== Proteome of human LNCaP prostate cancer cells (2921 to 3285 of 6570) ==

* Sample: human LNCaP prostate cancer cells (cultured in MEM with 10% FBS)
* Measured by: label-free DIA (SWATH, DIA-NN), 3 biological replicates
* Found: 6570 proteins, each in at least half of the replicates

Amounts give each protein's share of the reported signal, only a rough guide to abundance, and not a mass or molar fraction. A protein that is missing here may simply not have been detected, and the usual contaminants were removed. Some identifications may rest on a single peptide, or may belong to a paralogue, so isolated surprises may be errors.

GOLPH3L [Q9H4A5]: 45 ppm; TRMT6 [Q9UJA5]: 44 ppm; ELP2 [Q6IA86]: 44 ppm; ALG6 [Q9Y672]: 44 ppm; NUP43 [Q8NFH3]: 44 ppm; LRSAM1 [Q6UWE0]: 44 ppm; NFKB1 [P19838]: 44 ppm; AGPS [O00116]: 44 ppm; ATP6V1F [Q16864]: 44 ppm; ADAM10 [O14672]: 44 ppm; SLC25A40 [Q8TBP6]: 44 ppm; MAPKAPK2 [P49137]: 44 ppm; KIAA0319L [Q8IZA0]: 44 ppm; RABL2A/RABL2B [Q9UBK7]: 44 ppm; GSPT2 [Q8IYD1]: 44 ppm; CDK2 [P24941]: 44 ppm; TBCC [Q15814]: 44 ppm; ARHGAP17 [Q68EM7]: 44 ppm; NOP9 [Q86U38]: 44 ppm.
BCL2L11 [O43521]: 44 ppm; DNPEP [Q9ULA0]: 44 ppm; PTCD2 [Q8WV60]: 44 ppm; PIGU [Q9H490]: 44 ppm; MT-ND4 [P03905]: 44 ppm; TATDN1 [Q6P1N9]: 44 ppm; TBCEL [Q5QJ74]: 44 ppm; LSM12 [Q3MHD2]: 44 ppm; PTGR3 [Q8N4Q0]: 44 ppm; TRA2A [Q13595]: 44 ppm; TBL1XR1 [Q9BZK7]: 44 ppm; EIF2AK4 [Q9P2K8]: 44 ppm; UBE2R2 [Q712K3]: 44 ppm; TAPBP [O15533]: 44 ppm; RAB27A [P51159]: 44 ppm; GOSR2 [O14653]: 44 ppm; SRPK1 [Q96SB4]: 44 ppm; WDR70 [Q9NW82]: 43 ppm; MMP14 [P50281]: 43 ppm.
NLRX1 [Q86UT6]: 43 ppm; RNF213 [Q63HN8]: 43 ppm; SQOR [Q9Y6N5]: 43 ppm; URB2 [Q14146]: 43 ppm; SCAF4 [O95104]: 43 ppm; TWF2 [Q6IBS0]: 43 ppm; LDAH [Q9H6V9]: 43 ppm; ARMC1 [Q9NVT9]: 43 ppm; HSD17B7 [P56937]: 43 ppm; TBL3 [Q12788]: 43 ppm; IMPACT [Q9P2X3]: 43 ppm; NOC4L [Q9BVI4]: 43 ppm; CNN2 [Q99439]: 43 ppm; PTPN23 [Q9H3S7]: 43 ppm; IMP4 [Q96G21]: 43 ppm; DENND10P1/DENND10 [Q6NSW5]: 43 ppm; CNPY3 [Q9BT09]: 43 ppm; TMEM160 [Q9NX00]: 43 ppm; GALNT3 [Q14435]: 43 ppm.
CDKN2AIP [Q9NXV6]: 43 ppm; EXOSC10 [Q01780]: 43 ppm; TCEAL4 [Q96EI5]: 43 ppm; HSPA13 [P48723]: 43 ppm; KRR1 [Q13601]: 43 ppm; PSMD9 [O00233]: 43 ppm; CPPED1 [Q9BRF8]: 43 ppm; PIGS [Q96S52]: 43 ppm; ASRGL1 [Q7L266]: 43 ppm; RFT1 [Q96AA3]: 43 ppm; GTF3C3 [Q9Y5Q9]: 43 ppm; PSMG3 [Q9BT73]: 43 ppm; ABCB6 [Q9NP58]: 43 ppm; VPS25 [Q9BRG1]: 43 ppm; MAGEC2 [Q9UBF1]: 43 ppm; SERPINB5 [P36952]: 43 ppm; VWA8 [A3KMH1]: 43 ppm; GLYR1 [Q49A26]: 43 ppm; TDG [Q13569]: 43 ppm.
DTNBP1 [Q96EV8]: 43 ppm; FAM120C [Q9NX05]: 43 ppm; MFN2 [O95140]: 43 ppm; JAGN1 [Q8N5M9]: 43 ppm; B4GAT1 [O43505]: 43 ppm; AKT1S1 [Q96B36]: 43 ppm; PDCD10 [Q9BUL8]: 43 ppm; THEM4 [Q5T1C6]: 42 ppm; CDK4 [P11802]: 42 ppm; MGMT [P16455]: 42 ppm; RBM28 [Q9NW13]: 42 ppm; ITGAV [P06756]: 42 ppm; PHYH [O14832]: 42 ppm; MARCHF5 [Q9NX47]: 42 ppm; DDX52 [Q9Y2R4]: 42 ppm; NOP14 [P78316]: 42 ppm; WDR5 [P61964]: 42 ppm; MAVS [Q7Z434]: 42 ppm; RWDD1 [Q9H446]: 42 ppm.
UBR5 [O95071]: 42 ppm; RBM7 [Q9Y580]: 42 ppm; LCMT1 [Q9UIC8]: 42 ppm; GYS1 [P13807]: 42 ppm; UQCC5 [Q8WVI0]: 42 ppm; DDRGK1 [Q96HY6]: 42 ppm; ARFGEF1 [Q9Y6D6]: 42 ppm; MPG [P29372]: 42 ppm; SUGP2 [Q8IX01]: 42 ppm; DNAJB12 [Q9NXW2]: 42 ppm; SEC11C [Q9BY50]: 42 ppm; SMYD3 [Q9H7B4]: 42 ppm; APPL2 [Q8NEU8]: 42 ppm; PWP2 [Q15269]: 42 ppm; ROCK1 [Q13464]: 42 ppm; LAD1 [O00515]: 42 ppm; WDR11 [Q9BZH6]: 42 ppm; ZBTB10 [Q96DT7]: 42 ppm; CCDC25 [Q86WR0]: 42 ppm.
ZC3H7A [Q8IWR0]: 42 ppm; DOCK7 [Q96N67]: 42 ppm; OAT [P04181]: 42 ppm; PTS [Q03393]: 42 ppm; DENR [O43583]: 42 ppm; ENDOG [Q14249]: 42 ppm; DDX41 [Q9UJV9]: 42 ppm; LEMD2 [Q8NC56]: 42 ppm; POP1 [Q99575]: 42 ppm; FAM184A [Q8NB25]: 42 ppm; ITGB4 [P16144]: 42 ppm, found in 2 of 3; PPP2R5D [Q14738]: 42 ppm; SPAG9 [O60271]: 42 ppm; GCC1 [Q96CN9]: 42 ppm; RAB22A [Q9UL26]: 42 ppm; PLEKHA5 [Q9HAU0]: 42 ppm; FRK [P42685]: 42 ppm; STAMBP [O95630]: 41 ppm; LEMD3 [Q9Y2U8]: 41 ppm.
DDB2 [Q92466]: 41 ppm; THOC6 [Q86W42]: 41 ppm; SYMPK [Q92797]: 41 ppm; OSGEPL1 [Q9H4B0]: 41 ppm; MYO1D [O94832]: 41 ppm; PTDSS1 [P48651]: 41 ppm; TSR3 [Q9UJK0]: 41 ppm; POLD2 [P49005]: 41 ppm; ARAF [P10398]: 41 ppm; PIGT [Q969N2]: 41 ppm; SLC38A1 [Q9H2H9]: 41 ppm; PHKG2 [P15735]: 41 ppm; GNL1 [P36915]: 41 ppm; GRWD1 [Q9BQ67]: 41 ppm; MTX1 [Q13505]: 41 ppm; TRMT5 [Q32P41]: 41 ppm; PIGW [Q7Z7B1]: 41 ppm; CD46 [P15529]: 41 ppm; MOB4 [Q9Y3A3]: 41 ppm.
TAX1BP1 [Q86VP1]: 41 ppm; CCNK [O75909]: 41 ppm; AMZ2 [Q86W34]: 41 ppm; CASP8 [Q14790]: 41 ppm; TMT1A [Q9H8H3]: 41 ppm; TRMT61B [Q9BVS5]: 41 ppm; CNOT3 [O75175]: 41 ppm; SLC25A35 [Q3KQZ1]: 41 ppm; GOLT1B [Q9Y3E0]: 41 ppm; WFS1 [O76024]: 41 ppm; CCDC124 [Q96CT7]: 41 ppm; DOHH [Q9BU89]: 41 ppm; CWF19L1 [Q69YN2]: 41 ppm; DFFB [O76075]: 41 ppm; MMAA [Q8IVH4]: 41 ppm; CHD8 [Q9HCK8]: 41 ppm; ZHX2 [Q9Y6X8]: 41 ppm; TACC2 [O95359]: 41 ppm; MTMR11 [A4FU01]: 41 ppm.
DDX50 [Q9BQ39]: 41 ppm; MTFP1 [Q9UDX5]: 40 ppm; HMCES [Q96FZ2]: 40 ppm; SIRT2 [Q8IXJ6]: 40 ppm; COQ6 [Q9Y2Z9]: 40 ppm; CLP1 [Q92989]: 40 ppm; YTHDC2 [Q9H6S0]: 40 ppm; EMC6 [Q9BV81]: 40 ppm; BNIP1 [Q12981]: 40 ppm; SDF2L1 [Q9HCN8]: 40 ppm; OTULIN [Q96BN8]: 40 ppm; NT5C3B [Q969T7]: 40 ppm; MINPP1 [Q9UNW1]: 40 ppm; DHRS1 [Q96LJ7]: 40 ppm; HEXIM1 [O94992]: 40 ppm; EMC4 [Q5J8M3]: 40 ppm; PTRH1 [Q86Y79]: 40 ppm; LIG1 [P18858]: 40 ppm; IMPDH1 [P20839]: 40 ppm.
TRMU [O75648]: 40 ppm; AGO3 [Q9H9G7]: 40 ppm; NAT14 [Q8WUY8]: 40 ppm; CHMP4A [Q9BY43]: 40 ppm; KDELR2 [P33947]: 40 ppm; SLC4A2 [P04920]: 40 ppm; RAB8B [Q92930]: 40 ppm; TRPC4/TRPC5 [Q9UBN4]: 40 ppm; AKAP9 [Q99996]: 40 ppm; GLDC [P23378]: 40 ppm; EIPR1 [Q53HC9]: 40 ppm; CERS4 [Q9HA82]: 40 ppm; PEA15 [Q15121]: 40 ppm; TMEM186 [Q96B77]: 40 ppm; TMBIM6 [P55061]: 40 ppm; SELENOI [Q9C0D9]: 40 ppm; CLN6 [Q9NWW5]: 40 ppm; PTCD1 [O75127]: 40 ppm; NAT1 [P18440]: 39 ppm.
RAB25 [P57735]: 39 ppm; DYNLL1 [P63167]: 39 ppm, found in 2 of 3; STX4 [Q12846]: 39 ppm; TFB1M [Q8WVM0]: 39 ppm; SLC35F6 [Q8N357]: 39 ppm; CIAO1 [O76071]: 39 ppm; ARHGAP6 [O43182]: 39 ppm; GDAP1 [Q8TB36]: 39 ppm; HACL1 [Q9UJ83]: 39 ppm; EXOC4 [Q96A65]: 39 ppm; GOLGA5 [Q8TBA6]: 39 ppm; GPKOW [Q92917]: 39 ppm; PPP1CC [P36873]: 39 ppm; ROCK2 [O75116]: 39 ppm; HDAC6 [Q9UBN7]: 39 ppm; EFHD2 [Q96C19]: 39 ppm; ACAD11 [Q709F0]: 39 ppm; PPIL3 [Q9H2H8]: 39 ppm; COG3 [Q96JB2]: 39 ppm.
FLOT2 [Q14254]: 39 ppm; VMA21 [Q3ZAQ7]: 39 ppm; SLC43A1 [O75387]: 39 ppm; SIN3A [Q96ST3]: 39 ppm; STX8 [Q9UNK0]: 39 ppm; TAMM41 [Q96BW9]: 39 ppm; RASSF3 [Q86WH2]: 39 ppm; TRMT1L [Q7Z2T5]: 39 ppm; WDR36 [Q8NI36]: 39 ppm; TRMT11 [Q7Z4G4]: 39 ppm; DNAJC2 [Q99543]: 39 ppm; ANAPC7 [Q9UJX3]: 39 ppm; MAPK9 [P45984]: 39 ppm; RABGGTB [P53611]: 39 ppm; AAK1 [Q2M2I8]: 39 ppm; HPF1 [Q9NWY4]: 39 ppm; PPIL4 [Q8WUA2]: 39 ppm; LENG9 [Q96B70]: 39 ppm; KCT2 [Q8NC54]: 39 ppm.
PPP1R8 [Q12972]: 39 ppm; CNOT9 [Q92600]: 39 ppm; WDR26 [Q9H7D7]: 39 ppm; SMPDL3A [Q92484]: 39 ppm; PPP4R3A [Q6IN85]: 39 ppm; LMAN2L [Q9H0V9]: 39 ppm; NSUN4 [Q96CB9]: 39 ppm; COPS7B [Q9H9Q2]: 39 ppm; SNX27 [Q96L92]: 38 ppm; CCDC134 [Q9H6E4]: 38 ppm; MRI1 [Q9BV20]: 38 ppm; DCAF16 [Q9NXF7]: 38 ppm; CRELD2 [Q6UXH1]: 38 ppm; DCAKD [Q8WVC6]: 38 ppm; RTN4IP1 [Q8WWV3]: 38 ppm; UQCC2 [Q9BRT2]: 38 ppm; COX7A2L [O14548]: 38 ppm; GPR89A/GPR89B [B7ZAQ6]: 38 ppm; ATAD2 [Q6PL18]: 38 ppm.
WASH3P/WASH2P [C4AMC7]: 38 ppm; DHPS [P49366]: 38 ppm; CASK [O14936]: 38 ppm; GOPC [Q9HD26]: 38 ppm; NQO2 [P16083]: 38 ppm; RFC1 [P35251]: 38 ppm; IMP3 [Q9NV31]: 38 ppm; PRORP [O15091]: 38 ppm; TMEM41B [Q5BJD5]: 38 ppm; FAM91A1 [Q658Y4]: 38 ppm; MAN2B2 [Q9Y2E5]: 38 ppm; ILK [Q13418]: 38 ppm; LUC7L3 [O95232]: 38 ppm; RPS19BP1 [Q86WX3]: 38 ppm; UQCRHL [A0A096LP55]: 38 ppm; CDC27 [P30260]: 38 ppm; PSMB8 [P28062]: 38 ppm; RNF126 [Q9BV68]: 38 ppm; LNPK [Q9C0E8]: 38 ppm.
SHC1 [P29353]: 38 ppm; MED17 [Q9NVC6]: 38 ppm; RBM34 [P42696]: 38 ppm; PPP2R5E [Q16537]: 38 ppm; KRI1 [Q8N9T8]: 38 ppm; CRAT [P43155]: 38 ppm; JPT1 [Q9UK76]: 38 ppm; DCTD [P32321]: 38 ppm; ARPP19 [P56211]: 38 ppm; EBAG9 [O00559]: 38 ppm; PEX5 [P50542]: 38 ppm; OGFOD1 [Q8N543]: 38 ppm; XYLB [O75191]: 38 ppm; NOL10 [Q9BSC4]: 38 ppm; FDFT1 [P37268]: 38 ppm; DIDO1 [Q9BTC0]: 38 ppm; TMEM230 [Q96A57]: 37 ppm; RAP2B [P61225]: 37 ppm; SNAP29 [O95721]: 37 ppm.
ANKZF1 [Q9H8Y5]: 37 ppm; NAA25 [Q14CX7]: 37 ppm; AKT1 [P31749]: 37 ppm; MRPS21 [P82921]: 37 ppm; DIMT1 [Q9UNQ2]: 37 ppm; GPCPD1 [Q9NPB8]: 37 ppm; PKN2 [Q16513]: 37 ppm; MANEA [Q5SRI9]: 37 ppm; IFT25 [Q9Y547]: 37 ppm; RING1 [Q06587]: 37 ppm; ELOVL5 [Q9NYP7]: 37 ppm; SEPTIN5 [Q99719]: 37 ppm; SMPD4 [Q9NXE4]: 37 ppm; POLR2G [P62487]: 37 ppm; OS9 [Q13438]: 37 ppm; PYGM [P11217]: 37 ppm; MVP [Q14764]: 37 ppm, found in 2 of 3; LYRM1 [O43325]: 37 ppm; NELFA [Q9H3P2]: 37 ppm.
UBE2T [Q9NPD8]: 37 ppm; RBM15 [Q96T37]: 37 ppm; NGLY1 [Q96IV0]: 37 ppm; ATXN7L3B [Q96GX2]: 37 ppm; MALSU1 [Q96EH3]: 37 ppm; MKKS [Q9HB66]: 37 ppm; CEP85L [Q5SZL2]: 37 ppm; DHTKD1 [Q96HY7]: 37 ppm; ZNF326 [Q5BKZ1]: 37 ppm; CDC42BPB [Q9Y5S2]: 37 ppm; NUP62 [P37198]: 37 ppm; MLLT1 [Q03111]: 37 ppm; GOLGA7 [Q7Z5G4]: 37 ppm; FLOT1 [O75955]: 37 ppm; IMPA2 [O14732]: 37 ppm; MOSPD2 [Q8NHP6]: 37 ppm; YIPF1 [Q9Y548]: 37 ppm; AVL9 [Q8NBF6]: 37 ppm; GIT1 [Q9Y2X7]: 37 ppm.
CD151 [P48509]: 37 ppm; ACSF3 [Q4G176]: 37 ppm; UGT2B15 [P54855]: 37 ppm; ANAPC1 [Q9H1A4]: 37 ppm; HDDC3 [Q8N4P3]: 37 ppm; QRICH1 [Q2TAL8]: 37 ppm; TSPYL1 [Q9H0U9]: 37 ppm; TUBGCP3 [Q96CW5]: 36 ppm; BET1 [O15155]: 36 ppm; BAG1 [Q99933]: 36 ppm; RPL37A [P61513]: 36 ppm; RAVER1 [Q8IY67]: 36 ppm; TBC1D5 [Q92609]: 36 ppm; SH3PXD2B [A1X283]: 36 ppm; CORO1C [Q9ULV4]: 36 ppm; MVK [Q03426]: 36 ppm; UBQLN2 [Q9UHD9]: 36 ppm; JMJD6 [Q6NYC1]: 36 ppm; CTSA [P10619]: 36 ppm.
MAPRE3 [Q9UPY8]: 36 ppm; ATRAID [Q6UW56]: 36 ppm; QKI [Q96PU8]: 36 ppm; ATXN2 [Q99700]: 36 ppm.